Homo sapiens Cyclic GMP-AMP synthase (CGAS) [Q8N884]

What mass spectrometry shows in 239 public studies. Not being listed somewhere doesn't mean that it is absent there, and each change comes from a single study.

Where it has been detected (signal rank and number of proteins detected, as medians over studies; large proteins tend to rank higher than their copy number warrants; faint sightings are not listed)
lentoid bodies [#1300 of 8700 (1 study)]
LM2 cells [#1300 of 7400 (1 study)]
intestine [#760 of 2600 (1 study)]
EBC-1 cells [#1300 of 7100 (1 study)]
MDA-MB-435 cells [#700 of 2000 (1 study)]
OVCAR-8 cells [#1400 of 6600 (1 study)]
SU.86.86 cells [#1600 of 7900 (1 study)]
Panc 10.05 cells [#1500 of 5500 (1 study)]
urothelial tumoroids [#1200 of 3800 (1 study)]
KYSE-270 cells [#1900 of 8300 (1 study)]
glioma stem cells [#1800 of 7000 (3 studies, 1500 to 6000)]
A431 cells [#1900 of 8000 (2 studies, 1400 to 2400)]
RKO cells [#1700 of 5900 (7 studies, 880 to 2500)]
RPMI-8226 cells [#1700 of 6200 (2 studies, 1600 to 1800)]
OV81.2 cells [#1900 of 7200 (1 study)]
NCI-H929 cells [#2100 of 8500 (1 study)]
HaCaT cells (Homo sapiens with Human alphaherpesvirus 1) [#1800 of 5800 (1 study)]
T2 cells [#1600 of 4700 (1 study)]
NCI-H23 cells [#1800 of 5400 (2 studies, 980 to 2600)]
CD8+ CAR-T cells [#1900 of 6400 (1 study)]
EOL-1 cells [#1900 of 5900 (1 study)]
glioblastoma stem cells [#1200 of 2500 (1 study)]
MDA-MB-231 cells [#1800 of 5300 (24 studies, middle half 1300 to 2300)]
CD4+ T cells [#2200 of 7700 (2 studies, 830 to 3600)]
SeAx cells [#1500 of 3500 (1 study)]
cancer cell lines [#2200 of 6600 (1 study)]
PEO1 cells [#2100 of 6300 (1 study)]
TEX cells [#2200 of 6800 (1 study)]
luminal progenitor cells [#2100 of 5800 (1 study)]
cervical squamous cell carcinoma cells [#2200 of 6300 (1 study)]
JJN-3 cells [#2600 of 8400 (1 study)]
A549 cells (Homo sapiens with Influenza A virus) [#2700 of 8800 (2 studies, 2000 to 3400)]
MIA PaCa-2 cells [#2400 of 6800 (5 studies, 1900 to 4200)]
CaOV3 cells [#2100 of 5000 (1 study)]
HPB-ALL cells [#1700 of 3200 (1 study)]
MCF7 cells [#2600 of 8000 (4 studies, 1700 to 3500)]
cultured cancer cells [#2700 of 8300 (1 study)]
SEM cells [#2700 of 8100 (1 study)]
skeletal muscle fibers [#1700 of 3200 (1 study)]
activated CD4+ T cells [#1800 of 3400 (1 study)]
MOLM-13 cells [#2700 of 7600 (2 studies, 2300 to 3100)]
U937 cells [#2600 of 6800 (2 studies, 2500 to 2700)]
OE33 cells [#2300 of 5500 (1 study)]
CD4+ CAR-T cells [#2300 of 5100 (1 study)]
A431/CCKBR cells [#1900 of 3500 (1 study)]
BLM cells [#2800 of 7700 (1 study)]
urothelial tumor cells [#2000 of 3700 (1 study)]
OCI-AML5 cells [#2500 of 5900 (1 study)]
THP-1 cells [#2500 of 6000 (11 studies, middle half 2100 to 3100)]
RS4;11 cells [#2500 of 5800 (1 study)]
T cells [#2200 of 4700 (2 studies, 1800 to 2700)]
Calu-3 cells (Homo sapiens with Severe acute respiratory syndrome coronavirus 2) [#2900 of 7400 (3 studies, 2400 to 3300)]
SK-MEL-147 cells [#3000 of 8000 (1 study)]
EGI-1 cells [#2500 of 5800 (1 study)]
OKF6/TERT1 cells [#2100 of 4100 (1 study)]
U1 cells (Homo sapiens with Human immunodeficiency virus 1) [#2700 of 6400 (1 study)]
HEL cells [#2500 of 5500 (1 study)]
neutrophils [#1700 of 2500 (1 study)]
MD55A3 cells [#3000 of 7700 (1 study)]
SUM159PT cells [#2800 of 6400 (3 studies, 2600 to 3500)]
KM12 cells [#2800 of 6700 (1 study)]
PSN1 cells [#3300 of 8900 (1 study)]
HPAC cells [#2700 of 6100 (1 study)]
Kasumi-1 cells [#2500 of 5200 (2 studies, 2400 to 2700)]
KBM-7 cells [#3000 of 7500 (1 study)]
MEG-01 cells [#3000 of 7400 (1 study)]
Calu-3 cells [#3100 of 7400 (2 studies, 2900 to 3300)]
LP-1 cells [#3200 of 8100 (1 study)]
C-28/I2 cells [#2200 of 3800 (1 study)]
MV4-11 cells [#3000 of 6700 (3 studies, 1900 to 3300)]
JHOC-5 cells [#3000 of 6900 (2 studies, 2600 to 3500)]
NCI-H1975 cells [#3300 of 7900 (1 study)]
HFFF2 cells (Homo sapiens with Human betaherpesvirus 5) [#3100 of 6800 (1 study)]
OCI cells [#2000 of 2900 (1 study)]
HUVEC-CS cells [#2900 of 5900 (1 study)]
MM.1S cells [#3100 of 7000 (3 studies, 2800 to 4100)]
Panc-1 cells [#3000 of 6600 (5 studies, 2300 to 3300)]
embryoid bodies [#3700 of 9500 (1 study)]
tumor pericytes [#2800 of 5600 (1 study)]
GP2d cells [#3000 of 6200 (1 study)]
fibroblasts (Homo sapiens with Human betaherpesvirus 5) [#3200 of 6900 (1 study)]
SNU-C5 cells (Homo sapiens with Escherichia coli) [#3700 of 9100 (1 study)]
lymphoma cell lines [#3700 of 9100 (1 study)]
osteosarcoma cells [#3300 of 7100 (1 study)]
NB4 cells [#3000 of 6000 (1 study)]
THP-1 macrophages [#2800 of 5200 (4 studies, 2700 to 3000)]
induced regulatory T cells [#2300 of 3500 (1 study)]
gastric cancer cell lines [#3400 of 7500 (1 study)]
KMS-34 cells [#2700 of 4700 (1 study)]
N/TERT-1 keratinocytes [#3300 of 6900 (1 study)]
HAP1 cells [#3400 of 7100 (6 studies, 2600 to 4700)]
trophectoderm-like cells [#3700 of 8600 (1 study)]
pluripotent stem cells [#3000 of 5600 (1 study)]
NALM-6 cells [#3600 of 8100 (1 study)]
PLB-985 cells [#3100 of 5900 (1 study)]
AC16 cells (Homo sapiens with Severe acute respiratory syndrome coronavirus 2) [#2700 of 4400 (1 study)]
UM-UC-3 cells [#2900 of 5200 (1 study)]
ML-2 cells [#3100 of 5800 (1 study)]
MCF10A cells [#3500 of 7300 (2 studies, 2700 to 4300)]
blood neutrophils [#2900 of 5000 (1 study)]
HT-29 cells [#3700 of 8000 (4 studies, 1900 to 4800)]
SK-MEL-2 cells [#3400 of 6600 (1 study)]
Hs 578T cells [#3100 of 5500 (1 study)]
HL-60 cells [#3200 of 5700 (3 studies, 2200 to 3300)]
THP-1 cells (Homo sapiens with Semliki Forest virus) [#3000 of 4900 (1 study)]
OCI-AML2 cells [#3100 of 5200 (2 studies, 2800 to 3300)]
MelJuSo cells [#3400 of 6700 (1 study)]
SNU-C5 cells [#3800 of 8000 (1 study)]
A549 cells [#3800 of 7700 (10 studies, middle half 2900 to 4400)]
MM6 cells [#3300 of 5900 (1 study)]
giant cell tumor of bone cells [#3700 of 7000 (1 study)]
H1299 cells [#3800 of 7500 (2 studies, 2800 to 4700)]
A549 cells (Homo sapiens with Human adenovirus C serotype 5) [#3300 of 5600 (1 study)]
urothelial cells (Homo sapiens with BK polyomavirus) [#3800 of 7500 (1 study)]
RD cells [#3900 of 7700 (2 studies, 3500 to 4300)]
pancreatic cancer cells [#3700 of 7000 (2 studies, 3700 to 3800)]
KG-1 cells [#3500 of 6000 (1 study)]
OCI-AML3 cells [#3200 of 5200 (2 studies, 2500 to 4000)]
HEL92.1.7 cells [#3500 of 5800 (1 study)]
1BR3-hTERT cells [#3900 of 7400 (1 study)]
SD-1 cells [#3400 of 5700 (1 study)]
Burkitt lymphoma tumor [#3200 of 4900 (1 study)]
BT-549 cells [#4000 of 7500 (1 study)]
mesenchymal stem cells [#3800 of 6800 (1 study)]
cultured breast cell line [#3800 of 6900 (1 study)]
WM239A cells [#3900 of 7200 (1 study)]
PL-21 cells [#3500 of 5700 (1 study)]
HaCaT cells [#4300 of 8400 (3 studies, 1900 to 5000)]
MDA-MB-468 cells [#3800 of 6700 (1 study)]
OPM-2 cells [#4200 of 8100 (1 study)]
Caco-2 cells [#4100 of 7400 (1 study)]
MFM223 and MDA-MB-231 cells [#4000 of 6900 (1 study)]
RC-K8 cells [#4200 of 7800 (1 study)]
SIG-M5 cells [#3600 of 5800 (1 study)]
NCI-H1568 cells [#4000 of 7200 (1 study)]
UT-7 cells [#3700 of 5900 (1 study)]
Caco-2 cells (Homo sapiens with Severe acute respiratory syndrome coronavirus 2) [#3400 of 4900 (3 studies, 3000 to 4000)]
fibroblasts [#4100 of 7200 (2 studies, 3600 to 4600)]
PC-3 cells [#4200 of 7500 (5 studies, 3400 to 4500)]
bone marrow mesenchymal stem cells [#4100 of 7100 (1 study)]
HFFF-TERT fibroblasts (Homo sapiens with Human betaherpesvirus 5) [#4300 of 7800 (1 study)]
NCI-H2030 cells [#3400 of 5000 (1 study)]
LS1034 cells [#4300 of 7900 (1 study)]
LM3 cells [#3500 of 5300 (1 study)]
THP-1 macrophages (Homo sapiens with Vaccinia virus) [#4100 of 7200 (1 study)]
renal proximal tubular epithelial cells (Homo sapiens with BK polyomavirus) [#4200 of 7500 (1 study)]
urothelial cells [#4300 of 7500 (1 study)]
Mono-Mac-6 cells [#3800 of 6000 (1 study)]
HMy2.C1R cells [#4400 of 7700 (1 study)]
cancer-associated fibroblasts [#4000 of 6400 (1 study)]
MCF7 and T47D cells [#4300 of 7400 (1 study)]
iPSC-derived microglia [#4100 of 6700 (2 studies, 3400 to 4800)]
mesangial cells [#4300 of 6800 (1 study)]
peripheral blood leukemia cells [#3900 of 5600 (1 study)]
proximal tubular epithelial cells [#4200 of 6400 (1 study)]
SET-2 cells [#4000 of 5900 (1 study)]
renal proximal tubular epithelial cells [#4600 of 7500 (1 study)]
SKM-1 cells [#4100 of 6000 (1 study)]
GAMG cells [#4500 of 7000 (2 studies, 4400 to 4500)]
KG-1a cells [#4100 of 6000 (1 study)]
induced pluripotent stem cells [#4700 of 7300 (3 studies, 3900 to 4700)]
H441 cells [#4900 of 7700 (2 studies, 4800 to 4900)]
U2OS cells [#5200 of 8700 (2 studies, 4600 to 5800)]
valve interstitial cells [#4900 of 7600 (1 study)]
TIG-3 cells [#4700 of 6700 (1 study)]
AsPC-1 cells [#4700 of 6700 (1 study)]
osteoblasts [#4800 of 7100 (1 study)]
SW1990 cells [#4800 of 7000 (1 study)]
CD34+ hematopoietic stem/progenitor cells [#4800 of 7000 (1 study)]
foreskin fibroblasts [#5000 of 7200 (1 study)]
LPS141 cells [#5400 of 8200 (1 study)]
HT-1080 cells [#5600 of 8900 (1 study)]
HMC3 cells [#5500 of 8200 (1 study)]
DLD-1 cells [#6200 of 9300 (2 studies, 5800 to 6600)]
kidney tubular epithelial cells [#6200 of 9200 (1 study)]
lung [#6400 of 9800 (2 studies, 5700 to 7100)]

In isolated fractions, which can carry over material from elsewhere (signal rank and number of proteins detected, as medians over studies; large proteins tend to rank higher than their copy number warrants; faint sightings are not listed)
H1299 cells, nuclear inclusions [#250 of 3300 (1 study)]
angular gyrus, sarkosyl-insoluble fraction [#430 of 4000 (1 study)]
MDA-MB-231 cells, nucleus [#1100 of 4600 (1 study)]

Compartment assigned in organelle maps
nucleus [NCI-H2009 cells]
nucleus/chromatin [U2OS cells]
chromatin [THP-1 cells]

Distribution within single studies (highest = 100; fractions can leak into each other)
upper aerodigestive tract cancer cell lines 100, pleura cancer cell lines 91, pancreas cancer cell lines 69, urinary tract cancer cells 66, down to prostate cancer cell lines 6
HCC1937 cells 100, LCC2 cells 77, BT-549 cells 61, MCF7 cells 56, down to SK-BR-3 cells 27
SUM149PT cells 100, HCC38 cells 87, MDA-MB-157 cells 58, MCF7 cells 47, down to T47D cells 21
MDA-MB-231 cells 100, HCC1937 cells 68, HCC2157 cells 63, BT-549 cells 45, down to SUM185PE cells 23
RKO cells 100, HT-29 cells 31, induced pluripotent stem cells 23
embryonic stem cells 100, foreskin fibroblasts 59, embryoid bodies 43
EOL-1 cells 100, MOLM-13 cells 74, Kasumi-1 cells 70, OCI-AML5 cells 67, down to U-937 cells 11
HPB-ALL cells 100, Kasumi-10 cells 72, SEM cells 66, NALL-1 cells 65, down to A3 cells 12
SU.86.86 cells 100, KYSE-270 cells 71
CAL-33 cells 100, SK-N-AS cells 47, HEK293T cells 40, Jurkat cells 34
A431 cells 100, SK-MEL-2 cells 45, BLM cells 34, SK-MEL-147 cells 31, down to MCF7 cells 7
Panc 10.05 cells 100, HPAC cells 38, PANC-1 cells 29, MIA PaCa-2 cells 12, down to SW1990 cells 9
RKO cells 100, MCF7 cells 60, GAMG cells 7, U2OS cells 5, down to HepG2 cells 1
GIN8 cells 100, GIN28 cells 24
fractions of MDA-MB-231 cells: small extracellular vesicles 100, blebbisomes 58, motile vesicles 45, large extracellular vesicles 32

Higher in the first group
PR8 wild-type influenza A virus infection vs mock [human A549 cells]: 1.8x (n=6)
NS1 G184R vs NS1 G184 virus (dsRNA-binding mutant, F103/M106 background) [human A549 cells]: 1.5x (n=6)
EBV infection (2 days) vs uninfected [primary B cells isolated from human peripheral blood and cultured]: 1.9x (n=3)
EBV infection (4 days) vs uninfected [primary B cells isolated from human peripheral blood and cultured]: 2.4x (n=3)
EBV infection (7 days) vs uninfected [primary B cells isolated from human peripheral blood and cultured]: 1.6x (n=3)
EBV infection (14 days) vs uninfected [primary B cells isolated from human peripheral blood and cultured]: 1.4x (n=3)
24 h after induction vs uninduced, both DMSO vehicle [chromatin fraction of human BLaER1 cells]: 2.2x (n=3)
MG132 (from 2 h after infection) vs no MG132, in vaccinia virus infection at 12 h [human HFFF-TERT fibroblasts]: 2.2x (n=3)
narciclasine (24 h) vs DMSO [human HMC3 microglial cells]: 1.6x (n=3)
elesclomol with CuCl2 vs vehicle (DMSO) [human HT-1080 fibrosarcoma cells]: 1.3x (n=3)
ML792 (400 nM, 48 h) vs DMSO vehicle [human ChiPS4 induced pluripotent stem cells]: 1.9x (n=4)
MDA-MB-231 triple-negative breast cancer cells vs non-tumorigenic MCF-10A cells [human MDA-MB-231 breast cancer cells vs human MCF-10A breast epithelial cells]: 4.9x (n=9)
CPYPP (10 µM, 24 h) vs untreated [human MDA-MB-435 cells]: 1.6x (n=2)
sotorasib plus JWJ-01-306 vs sotorasib alone (5 days) [human pancreatic ductal adenocarcinoma cells]: 1.5x (n=3)
heat-inactivated MVA (12 h) vs mock-infected (12 h) [PMA-differentiated human THP-1 macrophages]: 2.7x (n=2)
DON vs untreated [human U1 promonocytic cells latently infected with HIV-1]: 1.4x (n=3)
DON plus prostratin vs untreated [human U1 promonocytic cells latently infected with HIV-1]: 1.5x (n=3)
DON vs untreated [human U937 promonocytic cells]: 1.5x (n=3)
DON plus prostratin vs untreated [human U937 promonocytic cells]: 1.6x (n=3)

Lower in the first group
6 Gy irradiation (48 h) vs untreated, in PBRM1 knockout cells [human 1BR3-hTERT immortalized fibroblasts]: 1.6x (n=2)
22Rv1 prostate cancer cells vs benign RWPE-1 cells, both in MEM [human 22Rv1 prostate cancer cells vs human RWPE-1 benign prostate epithelial cells]: quantified only in RWPE-1 MEM (n=3)
NS1 G184R vs NS1 G184 virus (S103/I106 background) [human A549 cells]: 1.6x (n=6)
cortical organoids (IDMA medium) vs undifferentiated iPSCs [10-week cortical organoids differentiated from human induced pluripotent stem cells vs human induced pluripotent stem cells (UCLiOO017-A-1 line)]: quantified only in iPSC (n=3)
Torin vs DMSO [cultured human cells (FamC set)]: 1.7x (n=4)
Torin plus CK2 inhibitor vs Torin alone [cultured human cells (FamC set)]: 1.3x (n=4)
Torin vs DMSO [cultured human cells (FamB set)]: 1.7x (n=4)
Torin plus CK2 inhibitor vs Torin alone [cultured human cells (FamB set)]: 1.5x (n=4)
FBL knockdown vs scrambled control, 96 h [cultured human cells]: 1.4x (n=3)
embryoid bodies vs iPSCs [embryoid bodies differentiated from human hi12 iPSCs vs human hi12 induced pluripotent stem cells]: 2.9x (n=3)
embryoid body differentiation vs undifferentiated stem cells [embryoid bodies differentiated from human H9 embryonic stem cells vs human H9 embryonic stem cells]: 1.3x (n=3)
embryoid body differentiation vs undifferentiated stem cells [embryoid bodies differentiated from human HS980 embryonic stem cells vs human HS980 embryonic stem cells]: 2.3x (n=3)
polychromatophilic stage vs late basophilic stage [FACS-sorted erythroid cells from in vitro differentiation of human CD34+ hematopoietic stem and progenitor cells]: 1.7x (n=4)
5 µM FRB44 vs untreated [patient-derived GNS166 glioma stem cells cultured as adherent neural stem cell cultures]: 1.5x (n=4)
5 µM FRB56 vs untreated [patient-derived GNS166 glioma stem cells cultured as adherent neural stem cell cultures]: 2.1x (n=4)
venetoclax-azacitidine resistant subline vs parental [human HL-60 acute myeloid leukemia cells]: 1.6x (n=4)
replicative senescent vs proliferative [NP-40-insoluble fraction of human IMR90 lung fibroblasts]: 2.2x (n=4)
replicative senescent vs proliferative, both ATP-supplemented [NP-40-insoluble fraction of human IMR90 lung fibroblasts]: 2.5x (n=4)
DMAG-17 (3 days) vs untreated [proliferative early-passage human IMR90 lung fibroblasts]: 1.5x (n=3)
serum starvation (0.01% FBS, 1 day) vs complete medium [proliferative early-passage human IMR90 lung fibroblasts]: 1.6x (n=3)
replicative senescent vs proliferative cells [human IMR90 lung fibroblasts]: 1.9x (n=4)
replicative senescence vs proliferative cells [human IMR90 lung fibroblasts]: 4.4x (n=4)
replicative senescence vs proliferative [human IMR90 lung fibroblasts]: 2x (n=4)
replicative senescence vs proliferative, both treated with 8 uM Bortezomib for 4 h [human IMR90 lung fibroblasts]: 2.4x (n=4)
day 7 of neuronal induction vs undifferentiated iPSCs [human iPSC-derived cells carrying doxycycline-inducible NGN2, cultured feeder-free]: quantified only in iPSC (n=3)
day 14 of neuronal induction vs undifferentiated iPSCs [human iPSC-derived cells carrying doxycycline-inducible NGN2, cultured feeder-free]: quantified only in iPSC (n=3)
iPSC-derived endothelial cells (day 21) vs undifferentiated iPSCs [human iPSC-derived endothelial cells vs human induced pluripotent stem cells]: quantified only in iPSC (n=3)
day 3 of neuronal differentiation vs undifferentiated iPSCs [human KOLF2.1J iPSCs differentiated into neurons in culture]: 160x (n=5)
day 7 of neuronal differentiation vs undifferentiated iPSCs [human KOLF2.1J iPSCs differentiated into neurons in culture]: 2100x (n=5)
LNCaP prostate cancer cells vs benign RWPE-1 cells, both in MEM [human LNCaP prostate cancer cells vs human RWPE-1 benign prostate epithelial cells]: quantified only in RWPE-1 MEM (n=3)
STARD7 shRNA knockdown vs control shRNA [human MCF7 breast cancer cells]: 4.3x (n=3)
CD44 siRNA knockdown vs control [human MDA-MB-231 breast cancer cells]: 1.3x (n=3)
palbociclib (7 days) vs DMSO, in serum-containing medium [human MDA-MB-231 breast cancer cells]: 2x (n=2)
palbociclib (7 days) vs DMSO, serum-free medium for the last 24 h [human MDA-MB-231 breast cancer cells]: 1.8x (n=3)
palbociclib (7 days) vs DMSO [serum-free culture medium of human MDA-MB-231 breast cancer cells]: 1.3x (n=3)
10 nM crenolanib plus 50 nM HPI-1 vs DMSO control [extracellular vesicles secreted by human MOLM-14 acute myeloid leukemia cells]: 1.4x (n=3)
EZH2 inhibitor vs DMSO [human OCI-Ly18 diffuse large B cell lymphoma cells]: 1.9x (n=4)
DOT1L inhibitor plus EZH2 inhibitor vs DMSO [human OCI-Ly18 diffuse large B cell lymphoma cells]: 2.6x (n=4)
DOT1L inhibitor plus EZH2 inhibitor vs DMSO [human OCI-Ly8 diffuse large B cell lymphoma cells]: 1.6x (n=4)
radioresistant OE33R vs parental radiosensitive OE33P [human OE33 oesophageal adenocarcinoma cells]: 1.7x (n=4)
sotorasib (5 days) vs DMSO [human pancreatic ductal adenocarcinoma cells]: 1.8x (n=3)
PC3 prostate cancer cells vs benign RWPE-1 cells, both in MEM [human PC3 prostate cancer cells vs human RWPE-1 benign prostate epithelial cells]: 2.7x (n=3)
doxycycline-induced EWSR1-FLI1 knockdown vs untreated [human POE Ewing sarcoma cells with doxycycline-inducible EWSR1-FLI1 shRNA]: 1.7x (n=3)
ZNF217 knockout vs wild type [human RC-K8 lymphoma cell clones]: 1.6x (n=4)
STAU1 knockdown vs control [human RD embryonal rhabdomyosarcoma cells]: 5.3x (n=3)
KSFM vs MEM culture medium in RWPE-1 cells [human RWPE-1 benign prostate epithelial cells]: 1.6x (n=3)
FT671 vs DMSO, undifferentiated [human SH-SY5Y neuroblastoma cells]: 2.4x (n=3)
MZ1-resistant vs parental [human SUM159 breast cancer cells]: 2x (n=4)
MVA infection (4 h) vs mock-infected (4 h) [PMA-differentiated human THP-1 macrophages]: 1.7x (n=2)
MVA infection (12 h) vs mock-infected (12 h) [PMA-differentiated human THP-1 macrophages]: 1.5x (n=2)
MVA infection with cytosine arabinoside (12 h) vs mock-infected (12 h) [PMA-differentiated human THP-1 macrophages]: 1.4x (n=2)
PMA-differentiated M0 macrophages vs undifferentiated THP-1 monocytes [PMA-differentiated human THP-1 macrophages vs human THP-1 cells]: 3.9x (n=3)
2% DMSO vs N2B27 medium without DMSO [human naive pluripotent stem cells differentiated in 2D culture toward trophectoderm]: 5.9x
Nutlin-3a (24 h) vs DMSO, in RFX7 knock-out cells [human U2OS osteosarcoma cells]: 1.6x (n=10)

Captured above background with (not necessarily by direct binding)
1 µM XO44 probe vs no probe (DMSO only) [XO44 probe pull-downs from human MV4-11 cells]: 2.7x (n=2)
GFP-TPX2 pull-down vs GFP alone [anti-GFP pull-downs from human U2OS cells]: quantified only in GFP-TPX2 (n=3)

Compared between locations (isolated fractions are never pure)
nucleus vs cytosol, resting cells [Homo sapiens CD4+ T cells]: 1.9x higher (n=3)
foreskin fibroblasts vs HS980 embryonic stem cells [Homo sapiens]: 1.7x lower (n=3)
HT-29 cells vs iPSCs [Homo sapiens]: 1.3x higher (n=3)
KURAMOCHI vs CAOV3 cells [Homo sapiens]: quantified only in CAOV3 (n=6)
MoVes vs small EVs [extracellular vesicles from human MDA-MB-231 breast cancer cells]: 2.1x lower (n=3)
RKO cells vs iPSCs [Homo sapiens]: 4.4x higher (n=3)

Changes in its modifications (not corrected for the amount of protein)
S143 phosphorylation (Q8N884): HBSS starvation (1 h) vs fed DMEM [human A549 cells]: 1.7x lower (n=6)
T68 phosphorylation (Q8N884): copanlisib (24 h) vs vehicle control (24 h) [human pancreatic ductal adenocarcinoma cells]: 2.6x lower (n=3)
T68 phosphorylation (Q8N884): copanlisib plus subasumstat (24 h) vs vehicle control (24 h) [human pancreatic ductal adenocarcinoma cells]: 2.1x lower (n=3)